== Mus musculus Gjc3 (Gap junction gamma-3 protein) ==

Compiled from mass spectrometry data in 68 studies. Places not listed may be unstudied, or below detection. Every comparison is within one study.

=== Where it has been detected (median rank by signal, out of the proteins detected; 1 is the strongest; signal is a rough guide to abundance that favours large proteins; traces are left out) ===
• sciatic nerve [rank 740 of 6400 (5 studies, 450 to 780)]
• dorsal root ganglion [rank 910 of 7900 (3 studies, 680 to 1100)]
• ventral tegmental area [rank 1200 of 3200 (1 study)]
• cerebellum [rank 2200 of 6200 (4 studies, 1900 to 3100)]
• corpus callosum [rank 2300 of 5100 (2 studies, 830 to 3800)]
• circle of Willis [rank 2100 of 4000 (1 study)]
• striatum [rank 2800 of 6700 (4 studies, 2100 to 3400)]
• brain [rank 3100 of 6700 (17 studies, middle half 2600 to 3400)]
• cerebral cortex [rank 2600 of 5000 (5 studies, 1700 to 4300)]
• hippocampus [rank 2700 of 5000 (13 studies, middle half 2500 to 3000)]
• thalamus [rank 4000 of 8800 (1 study)]
• astrocytes [rank 3800 of 6200 (1 study)]
• B16-F10 cells [rank 4500 of 7400 (1 study)]
• prefrontal cortex [rank 4400 of 6400 (1 study)]
• forebrain [rank 4800 of 7600 (1 study)]
• hypothalamus [rank 4800 of 7100 (3 studies, 2500 to 5000)]

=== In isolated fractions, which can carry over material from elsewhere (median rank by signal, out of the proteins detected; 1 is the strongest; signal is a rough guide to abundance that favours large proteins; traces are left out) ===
• brain, myelin [rank 150 of 1600 (1 study)]
• sciatic nerve, myelin [rank 140 of 1000 (1 study)]
• brain and spinal cord, myelin [rank 370 of 4400 (1 study)]

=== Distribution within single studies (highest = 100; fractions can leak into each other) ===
• brain 100, kidney 13, liver 12
• sciatic nerve 100, dorsal spinal cord 51, dorsal root ganglion 50

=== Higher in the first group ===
• 4 weeks vs 1 week of age — brain of C57BL/6J mice — 7.6× (n=9)
• 3 months vs 1 month old, wild type — crude synaptic vesicle fraction from brains of mice — 3.4× (n=3)

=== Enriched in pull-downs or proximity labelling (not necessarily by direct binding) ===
• astrocyte TurboID endfoot pull-down vs tdTomato control pull-down, both LPS-injected — streptavidin pull-downs of biotinylated proteins from isolated cortical blood vessels of adult mice with astrocyte-specific AAV expression — quantified only in TurboID LPS (n=3)
• PSD95-TurboID in stratum oriens vs control TurboID — biotinylated proteins captured from hippocampal CA1 of mice — 2.8× (n=4)

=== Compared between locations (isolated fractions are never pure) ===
• kidney vs brain — Mus musculus — 8.1× lower (n=2)
• liver vs brain — Mus musculus — 8.3× lower (n=2)